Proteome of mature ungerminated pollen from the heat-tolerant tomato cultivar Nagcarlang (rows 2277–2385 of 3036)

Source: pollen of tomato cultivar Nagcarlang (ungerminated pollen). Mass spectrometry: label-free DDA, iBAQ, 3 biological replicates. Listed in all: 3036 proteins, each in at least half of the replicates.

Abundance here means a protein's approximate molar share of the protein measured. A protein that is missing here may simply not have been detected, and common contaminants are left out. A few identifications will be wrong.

CTI12_AA031200 (Solyc12g097070.3.1 BLISTER (AHRD V3.3 *** A0A2U1QGX3_ARTAN)) from Artemisia annua: 10 ppm; TWD40-2 (Solyc01g102510.4.1 Transducin/WD40 repeat-like superfamily protein (AHRD V3.3 *** F4KIH8_ARATH)) from Arabidopsis thaliana: 9.9 ppm; T459_31380 (Solyc12g099410.2.1 Pectinesterase (AHRD V3.3 *** A0A1U8F7L2_CAPAN)) from Capsicum annuum: 9.9 ppm; Solyc05g007030.4.1heat-inducibletranscri (Solyc05g007030.4.1 heat-inducible transcription repressor (AHRD V3.3 *** AT3G17900.2)): 9.9 ppm; T459_11900 (Solyc11g050710.2.1 Exocyst complex component SEC10 (AHRD V3.3 *** A0A2G2ZN90_CAPAN)) from Capsicum annuum: 9.9 ppm; GA_TR1786_c0_g1_i1_g.5484 (Solyc02g067210.3.1 KH domain-containing protein (AHRD V3.3 *** A0A1J3DQI6_NOCCA)) from Noccaea caerulescens: 9.9 ppm; CFOL_v3_10314 (Solyc07g021540.3.1 GRAM domain-containing protein (AHRD V3.3 *** A0A1Q3BG17_CEPFO)) from Cephalotus follicularis: 9.9 ppm, detected in 2 of 3; T459_34266 (Solyc01g104170.3.1 Ankyrin repeat domain-containing protein 2 (AHRD V3.3 *** A0A2G2XWN6_CAPAN)) from Capsicum annuum: 9.8 ppm; CQW23_10496 (Solyc01g105100.3.1 Endoplasmic reticulum-Golgi intermediate compartment protein 3 (AHRD V3.3 *** A0A2G2WZZ7_CAPBA)) from Capsicum baccatum: 9.8 ppm, detected in 2 of 3; AT2G41150.1 (Solyc10g078400.2.1 Plant/protein (AHRD V3.3 *** F4IJX5_ARATH)) from Arabidopsis thaliana: 9.8 ppm; Solyc02g085640.4.1Xaa-Proaminopeptidase1 (Solyc02g085640.4.1 Xaa-Pro aminopeptidase 1): 9.8 ppm; Solyc04g051590.3.1Glucanendo-1 (Solyc04g051590.3.1 Glucan endo-1,3-beta-glucosidase 5 (AHRD V3.3 *** A0A2G3B2K5_CAPCH)): 9.8 ppm; T459_05395 (Solyc02g072105.1.1 Dihydroorotase (AHRD V3.3 *** A0A1U8FT91_CAPAN)) from Capsicum annuum: 9.7 ppm; LOC112295532 (Solyc02g067370.4.1 Nucleosome assembly protein family (AHRD V3.3 *** A9RDK1_PHYPA)) from Physcomitrium patens: 9.7 ppm; T459_16507 (Solyc06g051310.3.1 Clathrin heavy chain (AHRD V3.3 *** A0A1U8F1S0_CAPAN)) from Capsicum annuum: 9.6 ppm; L195_g003757 (Solyc11g010550.2.1 GPI ethanolamine phosphate transferase 2-like protein (AHRD V3.3 *** A0A2K3NW54_TRIPR)) from Trifolium pratense: 9.6 ppm; A0A2G3BY91 (Solyc07g008490.4.1 RNA-binding KH domain-containing protein PEPPER (AHRD V3.3 *** A0A2G3BY91_CAPCH)): 9.6 ppm; CTI12_AA102150 (Solyc07g025140.5.1 Transducin/WD40 repeat-like superfamily protein (AHRD V3.11 *** tr) from Artemisia annua: 9.6 ppm; At5g01710 (Solyc09g015040.1.1 Methyltransferase (AHRD V3.3 *** Q9M005_ARATH)) from Arabidopsis thaliana: 9.6 ppm; Solyc05g056350.3.1cleftlipandpalatetrans (Solyc05g056350.3.1 cleft lip and palate transmembrane protein.1): 9.5 ppm.
Solyc01g098180.3.1translationinitiationf (Solyc01g098180.3.1 translation initiation factor eIF-2B subunit epsilon isoform .1): 9.5 ppm; ISTL1 (Solyc04g072560.3.1 Regulator of Vps4 activity in the MVB pathway protein (AHRD V3.3 *-* F4HUX0_ARATH)) from Arabidopsis thaliana: 9.5 ppm; A0A2G3CWQ2 (Solyc03g007610.4.1 DnaJ protein ERDJ2A (AHRD V3.3 *** A0A2G3CWQ2_CAPCH)): 9.5 ppm; CQW23_24739 (Solyc10g080660.3.1 Eukaryotic translation initiation factor NCBP (AHRD V3.3 *** A0A2G2VVL4_CAPBA)) from Capsicum baccatum: 9.5 ppm, detected in 2 of 3; T459_17347 (Solyc06g062810.1.1 Glycylpeptide N-tetradecanoyltransferase (AHRD V3.3 *** A0A1U8H525_CAPAN)) from Capsicum annuum: 9.5 ppm; Z97341.16 (Solyc08g007410.5.1 YbaK/aminoacyl-tRNA synthetase-associated domain-containing protein (AHRD V3.11 *** tr) from Arabidopsis thaliana: 9.5 ppm; CQW23_14541 (Solyc03g058390.3.1 Eukaryotic translation initiation factor 5B (AHRD V3.11 *** tr) from Capsicum baccatum: 9.5 ppm; BVC80_1837g199 (Solyc02g094480.4.1 Pentatricopeptide repeat (AHRD V3.3 *** A0A200R3W0_9MAGN)) from Macleaya cordata: 9.5 ppm; LOC109013070 (Solyc04g010120.3.1 macrophage erythroblast attacher (AHRD V3.3 *** A0A2I4H326_9ROSI)) from Juglans regia: 9.4 ppm; MP_TR25127_c2_g1_i1_g.72554 (Solyc04g008770.3.1 Mitochondrial intermembrane space import and assembly protein 40 (AHRD V3.3 *** A0A1J3K9V4_NOCCA)) from Noccaea caerulescens: 9.4 ppm, detected in 2 of 3; A0A2G3B4I9 (Solyc12g094520.2.1 4-coumarate--CoA ligase-like 4 (AHRD V3.3 *** A0A2G3B4I9_CAPCH)): 9.4 ppm; L195_g014428 (Solyc04g072670.4.1 Apoptotic chromatin condensation inducer in the nucleus (AHRD V3.3 *-* A0A2K3PQX0_TRIPR)) from Trifolium pratense: 9.4 ppm; T459_27120 (Solyc05g012160.3.1 Protein SPIRAL1-like 2 (AHRD V3.3 *** A0A2G2YD05_CAPAN)) from Capsicum annuum: 9.4 ppm, detected in 2 of 3; A0A1U8FS35 (Solyc02g030110.2.1 Vacuolar protein sorting-associated protein 54, chloroplastic (AHRD V3.3 *** A0A1U8FS35_CAPAN)) from Capsicum annuum: 9.4 ppm; At3g02510 (Solyc02g085780.3.1 Regulator of chromosome condensation (RCC1) family protein (AHRD V3.3 *** Q0WSJ9_ARATH)) from Arabidopsis thaliana: 9.4 ppm; Solyc02g094500.3.1sialyltransferase-like (Solyc02g094500.3.1 sialyltransferase-like): 9.3 ppm; A0A2G3BK16 (Solyc09g010560.3.1 5-oxoprolinase (AHRD V3.3 *** A0A2G3BK16_CAPCH)): 9.3 ppm; A0A2G2YMA3 (Solyc10g160380.1.1 Phosphatidate phosphatase PAH2 (AHRD V3.11 *** tr) from Capsicum annuum: 9.2 ppm; A0A2G2ZVT8 (Solyc03g122230.2.1 pollen receptor-like kinase 3 (AHRD V3.3 *** A0A2G2ZVT8_CAPAN)): 9.2 ppm; A0A2G2ZHF7 (Solyc04g005653.2.1 Peroxisomal nicotinamide adenine dinucleotide carrier (AHRD V3.11 *** tr) from Capsicum annuum: 9.1 ppm, detected in 2 of 3.
Solyc01g007790.4.1alpha/beta-Hydrolasess (Solyc01g007790.4.1 alpha/beta-Hydrolases superfamily protein (AHRD V3.3 *** AT3G11620.8)): 9.1 ppm; B9S0A7 (Solyc10g085830.2.1 O-methyltransferase, putative (AHRD V3.3 *** B9S0A7_RICCO)) from Ricinus communis: 9.1 ppm; LOC109005615 (Solyc12g037980.2.1 actin-related protein 4-like (AHRD V3.3 *** A0A2I4G8E9_9ROSI)) from Juglans regia: 9.1 ppm; A0A2I4F1S6 (Solyc01g057850.4.1 nuclear export mediator factor NEMF-like (AHRD V3.3 *** A0A2I4F1S6_9ROSI),Pfam:PF05833): 9.1 ppm; Solyc11g064850.2.1HypO-arabinosyltransfe (Solyc11g064850.2.1 Hyp O-arabinosyltransferase-like protein (AHRD V3.3 *** AT5G13500.3)): 9.1 ppm, detected in 2 of 3; K4B1P0 (Solyc01g103140.3.1 Chloride channel protein (AHRD V3.3 *** K4B1P0_SOLLC)): 9.1 ppm; At1g61240 (Solyc02g078820.3.1 Lysine ketoglutarate reductase trans-splicing-like protein (DUF707) (AHRD V3.3 *** A0A1P8AQF5_ARATH)) from Arabidopsis thaliana: 9.1 ppm; CQW23_24678 (Solyc10g081240.3.1 GrpE protein homolog (AHRD V3.3 *** A0A2G2VVH1_CAPBA)) from Capsicum baccatum: 9.1 ppm; KFL_006220030 (Solyc01g097460.3.1 Ribose 5-phosphate isomerase A (AHRD V3.3 *** A0A1Y1IHK3_KLENI)) from Klebsormidium nitens: 9 ppm, detected in 2 of 3; T459_06943 (Solyc02g087620.3.1 Inositol hexakisphosphate and diphosphoinositol-pentakisphosphate kinase (AHRD V3.3 *** A0A2G3ACA5_CAPAN)) from Capsicum annuum: 9 ppm; Solyc10g084750.1.1TRM32-likeprotein(DUF3 (Solyc10g084750.1.1 TRM32-like protein (DUF3741) (AHRD V3.3 *** AT5G02390.3)): 9 ppm; APC2 (Calcium-dependent mitochondrial ATP-magnesium/phosphate carrier protein 2) from Arabidopsis thaliana: 9 ppm; Solyc02g091490.4.1fructokinase3 (Solyc02g091490.4.1 fructokinase 3): 9 ppm; Risap (Solyc06g071190.5.1 Rac5-interacting sub-apical pollen tube protein (AHRD V3.11 *** tr) from Nicotiana tabacum: 8.9 ppm; A0A2G2YQV3 (Solyc09g010420.4.1 Arginine biosynthesis bifunctional protein ArgJ, chloroplastic (AHRD V3.3 *** A0A2G2YQV3_CAPAN)) from Capsicum annuum: 8.9 ppm; CQW23_30021 (Solyc02g076720.3.1 Phosphoribosylformylglycinamidine synthase (AHRD V3.3 *** A0A2G2VBS3_CAPBA)) from Capsicum baccatum: 8.9 ppm; CQW23_17843 (Solyc07g062940.4.1 Serine/threonine-protein kinase 24 (AHRD V3.3 *** A0A2G2WEZ0_CAPBA)) from Capsicum baccatum: 8.9 ppm; G5DW96 (Solyc07g053310.3.1 Adaptin ear-binding coat-associated protein (AHRD V3.3 *** G5DW96_SILLA)) from Silene latifolia: 8.9 ppm; CTI12_AA474580 (Solyc08g068400.4.1 Alpha/beta-Hydrolases superfamily protein (AHRD V3.3 *** A0A2U1LLS3_ARTAN)) from Artemisia annua: 8.8 ppm; LOC109011757 (Solyc04g071320.5.1 ubiquitin carboxyl-terminal hydrolase FAM188A-like (AHRD V3.11 *** tr) from Juglans regia: 8.8 ppm.
LeGAD2 (Solyc05g054050.4.1 Glutamate decarboxylase (AHRD V3.3 *** B1Q3F1_SOLLC)) from Solanum lycopersicum: 8.8 ppm; A0A0K9S3P1 (Solyc03g112910.3.1 Pantothenate kinase 2 (AHRD V3.3 *** A0A0K9S3P1_SPIOL)): 8.8 ppm; A0A1U8GMC4 (Solyc11g020870.3.1 UPF0160 protein MYG1, mitochondrial (AHRD V3.3 *** A0A1U8GMC4_CAPAN)) from Capsicum annuum: 8.8 ppm; T459_30316 (Solyc04g053120.3.1 4-alpha-glucanotransferase (AHRD V3.3 *** A0A1U8EWW1_CAPAN)) from Capsicum annuum: 8.8 ppm; LOC109013487 (Solyc11g071700.2.1 ubiquitin carboxyl-terminal hydrolase 12 (AHRD V3.3 *** A0A2I4H4Q0_9ROSI)) from Juglans regia: 8.8 ppm; CQW23_00813 (Solyc08g075730.3.1 Fe-S cluster assembly protein DRE2 (AHRD V3.3 *** A0A2G2XLV2_CAPBA)) from Capsicum baccatum: 8.7 ppm, detected in 2 of 3; dnaJ (Solyc05g055160.3.1 DnaJ protein (AHRD V3.3 *** Q43177_SOLTU)) from Solanum lycopersicum: 8.7 ppm; LOC109004981 (Solyc12g049580.2.1 translation initiation factor eIF-2B subunit alpha (AHRD V3.3 *** A0A2I4G5S8_9ROSI)) from Juglans regia: 8.7 ppm; T459_12319 (Solyc04g064820.3.1 Vacuolar protein sorting-associated protein 45-like protein (AHRD V3.3 *** A0A1U8GE37_CAPAN)) from Capsicum annuum: 8.7 ppm; UCP (Solyc09g031680.3.1 Mitochondrial uncoupling protein (AHRD V3.3 *** O24391_SOLTU)) from Solanum lycopersicum: 8.7 ppm; CQW23_20063 (Solyc01g098230.3.1 Mitochondrial import inner membrane translocase subunit TIM44-2 (AHRD V3.3 *** A0A2G2W7N1_CAPBA)) from Capsicum baccatum: 8.7 ppm; GA_TR9562_c0_g1_i1_g.30367 (Solyc02g093770.3.1 GPI inositol-deacylase (AHRD V3.3 *** A0A1J3D6Y4_NOCCA)) from Noccaea caerulescens: 8.7 ppm; Solyc04g071730.3.1Syntaxin-.1 (Solyc04g071730.3.1 Syntaxin-.1): 8.7 ppm; CTI12_AA409050 (Solyc03g113330.3.1 Nodulin-like / Major Facilitator Superfamily protein (AHRD V3.3 *** A0A2U1M3G7_ARTAN)) from Artemisia annua: 8.6 ppm; LE_TR1503_c0_g1_i1_g.3986 (Solyc11g005600.2.1 Translation initiation factor eIF-2B subunit beta (AHRD V3.3 *** A0A1J3HDS0_NOCCA)) from Noccaea caerulescens: 8.6 ppm; A0A2G3BAA6 (Solyc11g072520.3.1 Arogenate dehydratase (AHRD V3.3 *** A0A2G3BAA6_CAPCH)): 8.6 ppm; BVC80_8459g6 (Solyc08g006880.3.1 ABC transporter (AHRD V3.3 *** A0A200R061_9MAGN)) from Macleaya cordata: 8.6 ppm; CTI12_AA529540 (Solyc09g009690.3.1 Inosine/uridine-preferring nucleoside hydrolase domain-containing protein (AHRD V3.3 *** A0A2U1L4C1_ARTAN)) from Artemisia annua: 8.6 ppm, detected in 2 of 3; MDN11.10 (Solyc10g037950.2.1 2-oxoglutarate (2OG) and Fe(II)-dependent oxygenase superfamily protein (AHRD V3.3 *** Q9FI36_ARATH)) from Arabidopsis thaliana: 8.6 ppm; Solyc12g099400.2.1hypotheticalprotein(AH (Solyc12g099400.2.1 hypothetical protein (AHRD V3.3 *** AT4G16060.1)): 8.6 ppm.
T459_34613 (Solyc01g112210.3.1 Hexosyltransferase (AHRD V3.3 *** A0A2G2XVL2_CAPAN)) from Capsicum annuum: 8.6 ppm; BVC80_9091g28 (Solyc12g099310.2.1 Ubiquitin-conjugating enzyme (AHRD V3.3 *** A0A200PWE2_9MAGN)) from Macleaya cordata: 8.6 ppm; T459_13704 (Solyc04g015160.3.1 C2 and GRAM domain-containing protein (AHRD V3.3 *** A0A2G2ZFB6_CAPAN)) from Capsicum annuum: 8.6 ppm; CTI12_AA469950 (Solyc07g045240.3.1 RNA-binding (RRM/RBD/RNP motifs) family protein (AHRD V3.3 *-* A0A2U1LP30_ARTAN)) from Artemisia annua: 8.6 ppm, detected in 2 of 3; TPR3 (Solyc09g082540.3.1 Tetratricopeptide repeat (TPR)-like superfamily protein (AHRD V3.3 *** Q8RXN1_ARATH)) from Arabidopsis thaliana: 8.6 ppm; CFOL_v3_15823 (Solyc05g013170.2.1 GCK domain-containing protein (AHRD V3.3 *-* A0A1Q3BWH3_CEPFO)) from Cephalotus follicularis: 8.6 ppm; A0A2G3BJ53 (Solyc09g008000.3.1 ABC transporter G family member 24 (AHRD V3.3 *** A0A2G3BJ53_CAPCH)): 8.5 ppm; CQW23_24422 (Solyc10g083490.3.1 Cell division protein FtsZ (AHRD V3.3 *** A0A2G2VUU5_CAPBA)) from Capsicum baccatum: 8.5 ppm; BVC80_9099g124 (Solyc09g090660.3.1 WD40 repeat (AHRD V3.3 *** A0A200PVU9_9MAGN)) from Macleaya cordata: 8.5 ppm; AQI (Solyc11g012970.2.1 Peptidase M20/M25/M40 family protein (AHRD V3.3 *** F4JTK8_ARATH)) from Arabidopsis thaliana: 8.5 ppm; A0A2K3NXT2 (Solyc03g082390.3.1 Polyadenylate-binding protein-interacting protein 12 (AHRD V3.3 *** A0A2G3CXR6_CAPCH)) from Trifolium pratense: 8.5 ppm; CTI12_AA164610 (Solyc12g098120.3.1 Inositol oxygenase (AHRD V3.3 *** A0A2U1PDJ1_ARTAN)) from Artemisia annua: 8.5 ppm; T459_03866 (Solyc08g007360.3.1 Protein transport protein sec16 (AHRD V3.3 *** A0A2G3AP26_CAPAN)) from Capsicum annuum: 8.5 ppm; CQW23_20785 (Solyc01g111780.5.1 Transportin-1 (AHRD V3.11 *** tr) from Capsicum baccatum: 8.5 ppm; T459_01913 (Solyc01g010940.3.1 Transmembrane emp24 domain-containing protein p24delta7 (AHRD V3.3 *** A0A2G3AIH0_CAPAN)) from Capsicum annuum: 8.5 ppm; T459_28540 (Solyc11g068640.2.1 Protein TPLATE (AHRD V3.3 *** A0A1U8EJ68_CAPAN)) from Capsicum annuum: 8.4 ppm; Solyc09g065190.3.1RanGTPase-activatingpr (Solyc09g065190.3.1 Ran GTPase-activating protein.1): 8.4 ppm; T459_02844 (Solyc01g079860.3.1 ATP-dependent (S)-NAD(P)H-hydrate dehydratase (AHRD V3.3 *** A0A1U8EBN0_CAPAN)) from Capsicum annuum: 8.4 ppm; CTI12_AA252520 (Solyc04g054400.3.1 NAD(P)-binding Rossmann-fold superfamily protein (AHRD V3.3 *** A0A2U1NLW3_ARTAN)) from Artemisia annua: 8.4 ppm; A0A2G3D874 (Solyc02g091100.3.1 2-hydroxyacyl-CoA lyase (AHRD V3.3 *** A0A2G3D874_CAPCH)): 8.4 ppm.
CTI12_AA093520 (Solyc04g072410.4.1 Transport protein particle (TRAPP) component (AHRD V3.11 *** tr) from Artemisia annua: 8.4 ppm; hrap (Solyc07g006560.3.1 Hypersensitive response assisting protein (AHRD V3.3 *** Q9SWC6_CAPAN)) from Capsicum annuum: 8.3 ppm, detected in 2 of 3; T459_11201 (Solyc03g006140.3.1 Neutral ceramidase (AHRD V3.3 *** A0A2G2ZL79_CAPAN)) from Capsicum annuum: 8.3 ppm; CQW23_33997 (Solyc04g014370.4.1 Very-long-chain (3R)-3-hydroxyacyl-CoA dehydratase (AHRD V3.3 *** A0A2G2V069_CAPBA)) from Capsicum baccatum: 8.3 ppm; CQW23_34221 (Solyc12g062290.2.1 Protease Do-like 9 (AHRD V3.3 *** A0A2G2UZN1_CAPBA)) from Capsicum baccatum: 8.3 ppm; T459_14690 (Solyc04g047770.3.1 VHS domain-containing protein (AHRD V3.3 *** A0A2G2ZIB2_CAPAN)) from Capsicum annuum: 8.3 ppm; CTI12_AA029940 (Solyc12g055820.3.1 Cinnamyl-alcohol dehydrogenase (AHRD V3.3 *** A0A2U1QH68_ARTAN)) from Artemisia annua: 8.3 ppm; GR (Solyc09g065900.3.1 Glutathione reductase (AHRD V3.3 *** B8PWQ9_SOLLC)) from Solanum lycopersicum: 8.3 ppm; Solyc06g073390.3.1farnesylproteintransfe (Solyc06g073390.3.1 farnesyl protein transferase subunit A): 8.2 ppm, detected in 2 of 3.